== Phosphosites in mouse TRF2ts fibroblasts treated with the PP2A inhibitor LB100 after telomere uncapping ==

Mouse embryonic fibroblasts lacking p53 and endogenous TRF2 but carrying a temperature-sensitive TRF2 were treated for 15 h with LB100, an inhibitor of protein phosphatase 2A. They were then shifted to 37 °C for 3 h to uncap telomeres. Phosphopeptides were enriched from digested lysates and compared with control-shRNA cells given the same temperature shift without drug. PP2A is a major serine/threonine phosphatase, so its inhibition is expected to raise phosphorylation of its substrates.

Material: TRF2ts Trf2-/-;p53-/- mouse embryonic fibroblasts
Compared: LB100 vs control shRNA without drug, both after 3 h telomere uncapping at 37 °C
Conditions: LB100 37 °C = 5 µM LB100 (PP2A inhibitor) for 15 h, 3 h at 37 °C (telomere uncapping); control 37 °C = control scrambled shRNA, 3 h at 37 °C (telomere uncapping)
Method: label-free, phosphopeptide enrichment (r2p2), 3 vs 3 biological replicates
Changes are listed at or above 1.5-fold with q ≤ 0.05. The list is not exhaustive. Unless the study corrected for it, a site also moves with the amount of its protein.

Of 4842 phosphorylation sites compared, 5 were higher and 2 lower in “LB100 37 °C” than in “control 37 °C”.

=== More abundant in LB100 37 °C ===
symbol	residue	accession	protein name	fold	same direction in
Ndrg1	S330	Q62433	Protein NDRG1	6.9x	3/3
Ndrg1	T328	Q62433	Protein NDRG1	5.3x	3/3
Srrm2	T1428	Q8BTI8	Serine/arginine repetitive matrix protein 2	3.8x	3/3
Sqstm1	T272	Q64337	Sequestosome-1	3.8x	3/3
Ostm1	S326	Q8BGT0	Osteopetrosis-associated transmembrane protein 1	2.3x	3/3

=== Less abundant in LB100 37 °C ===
gene	residue	accession	protein name	fold	same direction in
Slirp	T104	Q9D8T7	SRA stem-loop-interacting RNA-binding protein, mitochondrial	7.3x	3/3
Gkap1	T178 and/or S180	Q9JMB0	G kinase-anchoring protein 1	3.5x	2/2

The strongest increases are at adjacent sites in the C-terminal repeats of NDRG1, followed by sites in SRRM2 and sequestosome-1. Site intensities here are not corrected for protein abundance, so some site changes could reflect protein amount.